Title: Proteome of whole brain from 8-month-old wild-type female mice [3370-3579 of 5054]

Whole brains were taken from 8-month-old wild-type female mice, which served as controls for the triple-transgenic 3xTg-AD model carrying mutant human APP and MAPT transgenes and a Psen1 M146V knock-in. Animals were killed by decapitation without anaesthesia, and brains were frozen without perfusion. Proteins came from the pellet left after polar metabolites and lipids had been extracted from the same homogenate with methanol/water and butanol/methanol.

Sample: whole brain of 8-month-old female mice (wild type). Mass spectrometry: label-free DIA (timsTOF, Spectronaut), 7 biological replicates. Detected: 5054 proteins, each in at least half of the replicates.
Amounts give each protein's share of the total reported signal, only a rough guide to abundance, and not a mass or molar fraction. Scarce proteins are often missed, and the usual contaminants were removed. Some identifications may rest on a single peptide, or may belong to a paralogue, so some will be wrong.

Tpp1 (Tripeptidyl-peptidase 1) [O89023]: 18 ppm; Dock10 (Dedicator of cytokinesis protein 10) [Q8BZN6]: 18 ppm; Krt8 (Keratin, type II cytoskeletal 8) [P11679]: 18 ppm; Gpt2 (Alanine aminotransferase 2) [Q8BGT5]: 18 ppm; Ubr1 (E3 ubiquitin-protein ligase UBR1) [O70481]: 18 ppm; Trpm3 (Transient receptor potential cation channel subfamily M member 3) [J9SQF3]: 18 ppm; Ccdc51 (Mitochondrial potassium channel) [Q3URS9]: 18 ppm; Kcnq2 (Potassium voltage-gated channel subfamily KQT member 2) [A0A0G2JFQ2]: 18 ppm; Kank4 (KN motif and ankyrin repeat domain-containing protein 4) [Q6P9J5]: 18 ppm; Rab27a (Ras-related protein Rab-27A) [Q9ERI2]: 18 ppm; Commd10 (COMM domain-containing protein 10) [Q8JZY2]: 18 ppm; Rab33a (Ras-related protein Rab-33A) [P97950]: 18 ppm; Nme3 (Nucleoside diphosphate kinase 3) [Q9WV85]: 18 ppm; Gdpgp1 (GDP-D-glucose phosphorylase 1) [Q3TLS3]: 18 ppm; Spire1 (Protein spire homolog 1) [A0A5H1ZRL1]: 18 ppm; Itih4 (Inter alpha-trypsin inhibitor, heavy chain 4) [A6X935]: 18 ppm; Gprc5b (G-protein coupled receptor family C group 5 member B) [Q923Z0]: 18 ppm; Hexa (Beta-hexosaminidase subunit alpha) [P29416]: 18 ppm; Rilpl1 (RILP-like protein 1) [Q9JJC6]: 18 ppm; Mia2 (Melanoma inhibitory activity protein 2) [E9PY90]: 18 ppm; Cdh10 (Cadherin-10) [P70408]: 18 ppm.
Snrpd1 (Small nuclear ribonucleoprotein Sm D1) [P62315]: 18 ppm; Kcna6 (Potassium voltage-gated channel subfamily A member 6) [Q61923]: 18 ppm; Usp32 (Ubiquitin carboxyl-terminal hydrolase 32) [F8VPZ3]: 18 ppm; Tax1bp1 (Tax1-binding protein 1 homolog) [Q3UKC1]: 18 ppm; Ighg1 (Ig gamma-1 chain C region secreted form) [A0A075B5P4]: 18 ppm; Supt16h (FACT complex subunit SPT16) [Q920B9]: 18 ppm; Iah1 (Isoamyl acetate-hydrolyzing esterase 1 homolog) [Q9DB29]: 18 ppm; Gnpda2 (Glucosamine-6-phosphate deaminase 2) [Q9CRC9]: 18 ppm; Gid8 (Glucose-induced degradation protein 8 homolog) [Q9D7M1]: 18 ppm; Rims2 (Regulating synaptic membrane exocytosis protein 2) [Q9EQZ7]: 18 ppm; Slitrk1 (SLIT and NTRK-like protein 1) [Q810C1]: 18 ppm; Pts (6-pyruvoyl tetrahydrobiopterin synthase) [Q9R1Z7]: 18 ppm; Enpp2 (Autotaxin) [Q9R1E6]: 18 ppm; Sphkap (A-kinase anchor protein SPHKAP) [Q6NSW3]: 18 ppm; Adgrl2 (Adhesion G protein-coupled receptor L2) [A0A0G2JDF4]: 18 ppm; Kctd8 (BTB/POZ domain-containing protein KCTD8) [Q50H33]: 18 ppm; Tmem132b (Transmembrane protein 132B) [F7BAB2]: 18 ppm; Strbp (Spermatid perinuclear RNA-binding protein) [Q91WM1]: 18 ppm; Mast3 (Microtubule-associated serine/threonine-protein kinase 3) [Q3U214]: 18 ppm; Cpne3 (Copine-3) [Q8BT60]: 18 ppm; Serpinc1 (Antithrombin-III) [P32261]: 18 ppm.
Umps (Uridine 5'-monophosphate synthase) [P13439]: 18 ppm; Cdkn1b (Cyclin-dependent kinase inhibitor 1B) [P46414]: 18 ppm; Atg5 (Autophagy protein 5) [Q99J83]: 18 ppm; Nova2 (RNA-binding protein Nova-2) [A0A1W2P872]: 18 ppm; Abcb10 (ATP-binding cassette sub-family B member 10, mitochondrial) [Q9JI39]: 18 ppm; Tmem121b (Transmembrane protein 121B) [Q99MX7]: 18 ppm; Agpat5 (1-acyl-sn-glycerol-3-phosphate acyltransferase epsilon) [Q9D1E8]: 18 ppm; Ptp4a2 (Protein tyrosine phosphatase type IVA 2) [O70274]: 18 ppm; Ilkap (Integrin-linked kinase-associated serine/threonine phosphatase 2C) [Q8R0F6]: 18 ppm; Tmem201 (Transmembrane protein 201) [A2A8U2]: 18 ppm; Zpr1 (Zinc finger protein ZPR1) [Q62384]: 18 ppm; Pitpnb (Phosphatidylinositol transfer protein beta isoform) [Q8JZZ5]: 18 ppm; Myadm (Myeloid-associated differentiation marker) [O35682]: 18 ppm; Shoc2 (Leucine-rich repeat protein SHOC-2) [O88520]: 18 ppm; Macrod2 (ADP-ribose glycohydrolase MACROD2) [Q3UYG8]: 18 ppm; Uprt (Uracil phosphoribosyltransferase homolog) [B1AVZ0]: 18 ppm; Chmp1a (Charged multivesicular body protein 1a) [Q921W0]: 18 ppm; Specc1l (Cytospin-A) [Q2KN98]: 18 ppm; Brinp1 (BMP/retinoic acid-inducible neural-specific protein 1) [Q920P3]: 18 ppm; Rbx1 (E3 ubiquitin-protein ligase RBX1) [P62878]: 18 ppm; Ctsf (Cathepsin F) [Q9R013]: 18 ppm.
Spred1 (Sprouty-related, EVH1 domain-containing protein 1) [Q924S8]: 18 ppm; Dtx3 (Probable E3 ubiquitin-protein ligase DTX3) [Q80V91]: 18 ppm; C2cd5 (C2 domain-containing protein 5) [Q7TPS5]: 18 ppm; Chmp6 (Charged multivesicular body protein 6) [P0C0A3]: 18 ppm; Lzts3 (Leucine zipper putative tumor suppressor 3) [A2AHG0]: 18 ppm; Nup210 (Nuclear pore membrane glycoprotein 210) [Q9QY81]: 18 ppm; Plekha6 (Pleckstrin homology domain-containing family A member 6) [Q7TQG1]: 18 ppm; Coq3 (Ubiquinone biosynthesis O-methyltransferase, mitochondrial) [Q8BMS4]: 18 ppm; Omp (Olfactory marker protein) [Q64288]: 17 ppm; Armcx3 (Armadillo repeat-containing X-linked protein 3) [Q8BHS6]: 17 ppm; Dad1 (Dolichyl-diphosphooligosaccharide--protein glycosyltransferase subunit DAD1) [P61804]: 17 ppm; Sdcbp (Syntenin-1) [O08992]: 17 ppm; Thnsl2 (Threonine synthase-like 2) [Q80W22]: 17 ppm; Scg3 (Secretogranin-3) [P47867]: 17 ppm; Coq7 (NADPH-dependent 3-demethoxyubiquinone 3-hydroxylase, mitochondrial) [P97478]: 17 ppm; Psd2 (PH and SEC7 domain-containing protein 2) [Q6P1I6]: 17 ppm; Fxr2 (Fragile X mental retardation syndrome-related protein 2) [Q6P5B5]: 17 ppm; Tbc1d13 (TBC1 domain family member 13) [Q8R3D1]: 17 ppm; Hace1 (E3 ubiquitin-protein ligase HACE1) [Q3U0D9]: 17 ppm; Itpk1 (Inositol-tetrakisphosphate 1-kinase) [Q8BYN3]: 17 ppm; Ccdc88a (Girdin) [Q5SNZ0]: 17 ppm.
Itgb2 (Integrin beta-2) [P11835]: 17 ppm; Chmp5 (Charged multivesicular body protein 5) [Q9D7S9]: 17 ppm; Coq8a (Atypical kinase COQ8A, mitochondrial) [Q60936]: 17 ppm; Srpra (Signal recognition particle receptor subunit alpha) [Q9DBG7]: 17 ppm; Tmcc1 (Transmembrane and coiled-coil domains protein 1) [Q69ZZ6]: 17 ppm; Dyrk1a (Dual specificity tyrosine-phosphorylation-regulated kinase 1A) [Q61214]: 17 ppm; Tspan2 (Tetraspanin-2) [Q922J6]: 17 ppm; Ppih (Peptidyl-prolyl cis-trans isomerase) [A2BGI8]: 17 ppm; Q8VE95 (UPF0598 protein C8orf82 homolog): 17 ppm; Mars2 (Methionine--tRNA ligase, mitochondrial) [Q499X9]: 17 ppm; Cntnap4 (Contactin-associated protein-like 4) [Q99P47]: 17 ppm; Grid1 (Glutamate receptor ionotropic, delta-1) [Q61627]: 17 ppm; Phldb1 (Pleckstrin homology-like domain family B member 1) [Q6PDH0]: 17 ppm; Tenm1 (Teneurin-1) [Q9WTS4]: 17 ppm; Mrpl13 (Large ribosomal subunit protein uL13m) [Q9D1P0]: 17 ppm; Nanp (N-acylneuraminate-9-phosphatase) [Q9CPT3]: 17 ppm; Serpine2 (Glia-derived nexin) [Q07235]: 17 ppm; Gng13 (Guanine nucleotide-binding protein G(I)/G(S)/G(O) subunit gamma-13) [Q9JMF3]: 17 ppm; Cald1 (Caldesmon 1) [E9QA16]: 17 ppm; Nrbp1 (Nuclear receptor-binding protein) [Q99J45]: 17 ppm; Prps2 (Ribose-phosphate pyrophosphokinase 2) [Q9CS42]: 17 ppm.
Cyth3 (Cytohesin-3) [O08967]: 17 ppm; Synm (Synemin) [Q70IV5]: 17 ppm; Znf326 (DBIRD complex subunit ZNF326) [O88291]: 17 ppm; Pikfyve (1-phosphatidylinositol 3-phosphate 5-kinase) [Q9Z1T6]: 17 ppm; Rbm12 (RNA-binding protein 12) [Q8R4X3]: 17 ppm; Slc22a23 (Solute carrier family 22 member 23) [Q3UHH2]: 17 ppm; Pde12 (2',5'-phosphodiesterase 12) [Q3TIU4]: 17 ppm; Trappc13 (Trafficking protein particle complex subunit 13) [Q3TIR1]: 17 ppm; Mycbp2 (E3 ubiquitin-protein ligase MYCBP2) [Q7TPH6]: 17 ppm; 2310061I04Rik (RIKEN cDNA 2310061I04 gene) [B8JJ66]: 17 ppm; Adcy2 (Adenylate cyclase type 2) [Q80TL1]: 17 ppm; Sec24a (Protein transport protein Sec24A) [Q3U2P1]: 17 ppm; Cpeb2 (Cytoplasmic polyadenylation element-binding protein 2) [E9Q969]: 17 ppm; Wwox (WW domain-containing oxidoreductase) [Q91WL8]: 17 ppm; Bud31 (Protein BUD31 homolog) [Q6PGH1]: 17 ppm; Ppp1r12b (Protein phosphatase 1 regulatory subunit 12B) [Q8BG95]: 17 ppm; Wdfy1 (WD repeat and FYVE domain-containing protein 1) [E9Q4P1]: 17 ppm; Pir (Pirin) [Q9D711]: 17 ppm; Rgs7bp (Regulator of G-protein signaling 7-binding protein) [Q8BQP9]: 17 ppm; Ccdc90b (Coiled-coil domain-containing protein 90B, mitochondrial) [Q8C3X2]: 17 ppm; Rnf20 (E3 ubiquitin-protein ligase BRE1A) [Q5DTM8]: 17 ppm.
Borcs5 (BLOC-1-related complex subunit 5) [Q9D920]: 17 ppm; Palmd (Palmdelphin) [Q9JHU2]: 17 ppm; Kras (GTPase KRas) [P32883]: 17 ppm; Kidins220 (Kinase D-interacting substrate 220) [A0A1Y7VME9]: 17 ppm; Eif1ax (Eukaryotic translation initiation factor 1A, X-chromosomal) [Q8BMJ3]: 17 ppm; Map3k10 (Mitogen-activated protein kinase kinase kinase 10) [Q66L42]: 17 ppm; Tra2a (Transformer-2 protein homolog alpha) [Q6PFR5]: 17 ppm; Ngly1 (Peptide-N(4)-(N-acetyl-beta-glucosaminyl)asparagine amidase) [Q9JI78]: 17 ppm; Ttc39c (Tetratricopeptide repeat protein 39C) [Q8VE09]: 17 ppm; Gmds (GDP-mannose 4,6 dehydratase) [Q8K0C9]: 17 ppm; Tbce (Tubulin-specific chaperone E) [Q8CIV8]: 17 ppm; Clstn3 (Calsyntenin-3) [Q99JH7]: 17 ppm; Rcn1 (Reticulocalbin-1) [Q05186]: 17 ppm; Rps29 (Small ribosomal subunit protein uS14) [P62274]: 17 ppm; Ttc9 (Tetratricopeptide repeat protein 9A) [Q3V038]: 17 ppm; Dguok (Deoxyguanosine kinase, mitochondrial) [Q9QX60]: 17 ppm; Hsbp1 (Heat shock factor-binding protein 1) [Q9CQZ1]: 17 ppm; Tm9sf3 (Transmembrane 9 superfamily member 3) [Q9ET30]: 17 ppm; Sbds (Ribosome maturation protein SBDS) [P70122]: 17 ppm; Pgm2 (Phosphopentomutase) [Q7TSV4]: 17 ppm; Fam241b (Protein FAM241B) [Q9D882]: 17 ppm.
Grn (Progranulin) [P28798]: 17 ppm; Bckdk (Branched-chain alpha-ketoacid dehydrogenase kinase) [O55028]: 17 ppm; Hcn1 (Potassium/sodium hyperpolarization-activated cyclic nucleotide-gated channel 1) [O88704]: 16 ppm; Nkiras1 (NF-kappa-B inhibitor-interacting Ras-like protein 1) [Q8CEC5]: 16 ppm; Lsm8 (U6 snRNA-associated Sm-like protein LSm8) [Q6ZWM4]: 16 ppm; Spock1 (Sparc/osteonectin, cwcv and kazal-like domains proteoglycan 1) [Q6DIC9]: 16 ppm; Amt (Aminomethyltransferase, mitochondrial) [Q8CFA2]: 16 ppm; Ilvbl (2-hydroxyacyl-CoA lyase 2) [Q8BU33]: 16 ppm; Cntn4 (Contactin-4) [Q69Z26]: 16 ppm; Nsdhl (Sterol-4-alpha-carboxylate 3-dehydrogenase, decarboxylating) [Q9R1J0]: 16 ppm; Dao (D-amino-acid oxidase) [P18894]: 16 ppm; Zyg11b (Protein zyg-11 homolog B) [Q3UFS0]: 16 ppm; Poldip2 (Polymerase delta-interacting protein 2) [Q91VA6]: 16 ppm; Ube4a (Ubiquitin conjugation factor E4 A) [G3X9Y5]: 16 ppm; Phaf1 (Phagosome assembly factor 1) [Q922R1]: 16 ppm; Fbxo6 (F-box only protein 6) [Q9QZN4]: 16 ppm; Dus3l (tRNA-dihydrouridine(47) synthase) [A0A0R4IZY9]: 16 ppm; Gm21992 (Predicted gene 21992) [F7BGR7]: 16 ppm; Guf1 (Translation factor Guf1, mitochondrial) [Q8C3X4]: 16 ppm; Cfdp1 (Craniofacial development protein 1) [O88271]: 16 ppm; Arl2 (ADP-ribosylation factor-like protein 2) [Q9D0J4]: 16 ppm.
Eef1e1 (Eukaryotic translation elongation factor 1 epsilon-1) [Q9D1M4]: 16 ppm; Vamp7 (Vesicle-associated membrane protein 7) [P70280]: 16 ppm; Plxna2 (Plexin-A2) [P70207]: 16 ppm; Psme3 (Proteasome activator complex subunit 3) [P61290]: 16 ppm; Ntng2 (Netrin-G2) [Q8R4F1]: 16 ppm; Baiap3 (BAI1-associated protein 3) [Q80TT2]: 16 ppm; Cdk17 (Cyclin-dependent kinase 17) [Q8K0D0]: 16 ppm; Kctd4 (BTB/POZ domain-containing protein KCTD4) [Q9D7X1]: 16 ppm; Itga6 (Integrin alpha-6) [Q61739]: 16 ppm; Rab15 (Ras-related protein Rab-15) [Q8K386]: 16 ppm; Slc20a2 (Sodium-dependent phosphate transporter 2) [Q80UP8]: 16 ppm; Smad4 (Mothers against decapentaplegic homolog 4) [P97471]: 16 ppm; Kif3b (Kinesin-like protein KIF3B) [Q61771]: 16 ppm; Klhl22 (Kelch-like protein 22) [Q99JN2]: 16 ppm; Tbc1d5 (TBC1 domain family member 5) [Q80XQ2]: 16 ppm; Snapin (SNARE-associated protein Snapin) [Q9Z266]: 16 ppm; Pcbd2 (4a-hydroxytetrahydrobiopterin dehydratase) [A0A0R4J1R7]: 16 ppm; Ipcef1 (Interactor protein for cytohesin exchange factors 1) [Q5DU31]: 16 ppm; Znrd2 (Protein ZNRD2) [P56873]: 16 ppm; Afg1l (AFG1-like ATPase) [Q3V384]: 16 ppm; Arfip1 (Arfaptin-1) [G5E8V9]: 16 ppm.
Trip12 (E3 ubiquitin-protein ligase TRIP12) [G5E870]: 16 ppm; Ptprt (Receptor-type tyrosine-protein phosphatase T) [Q99M80]: 16 ppm; Mrpl50 (Large ribosomal subunit protein mL50) [Q8VDT9]: 16 ppm; Rp2 (Protein XRP2) [Q9EPK2]: 16 ppm; Gpcpd1 (Glycerophosphocholine phosphodiesterase GPCPD1) [Q8C0L9]: 16 ppm; Q9CYS6 (Uncharacterized protein C2orf72 homolog): 16 ppm; Ildr2 (Immunoglobulin-like domain-containing receptor 2) [B5TVM2]: 16 ppm; F3 (Tissue factor) [P20352]: 16 ppm; Cda (Cytidine deaminase) [P56389]: 16 ppm; Sntb2 (Beta-2-syntrophin) [Q61235]: 16 ppm; Arf4 (ADP-ribosylation factor 4) [P61750]: 16 ppm; Tmem163 (Transmembrane protein 163) [Q8C996]: 16 ppm; Parva (Alpha-parvin) [Q9EPC1]: 16 ppm; Fdps (Farnesyl pyrophosphate synthase) [Q920E5]: 16 ppm; Htra1 (Serine protease HTRA1) [Q9R118]: 16 ppm; Sun1 (SUN domain-containing protein 1) [Q9D666]: 16 ppm; Ube2v1 (Ubiquitin-conjugating enzyme E2 variant 1) [Q9CZY3]: 16 ppm; Shisa6 (Protein shisa-6) [Q3UH99]: 16 ppm; Clic6 (Chloride intracellular channel protein 6) [Q8BHB9]: 16 ppm; Aimp2 (Aminoacyl tRNA synthase complex-interacting multifunctional protein 2) [Q8R010]: 16 ppm; Fam120b (Constitutive coactivator of peroxisome proliferator-activated receptor gamma) [Q6RI63]: 16 ppm.